== Chlorocebus sabaeus SNX4 – Sorting nexin 4 ==

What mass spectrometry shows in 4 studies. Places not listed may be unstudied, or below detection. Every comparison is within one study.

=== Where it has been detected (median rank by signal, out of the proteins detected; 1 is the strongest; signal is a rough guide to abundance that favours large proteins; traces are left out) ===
• Vero E6 cells [#1900 of 5100 (2 studies, 1300 to 2500)]
• Vero E6 cells (Chlorocebus sabaeus with Severe acute respiratory syndrome coronavirus 2) [#2200 of 4400 (3 studies, 1900 to 2200)]
• COS-7 cells [#3000 of 7900 (1 study)]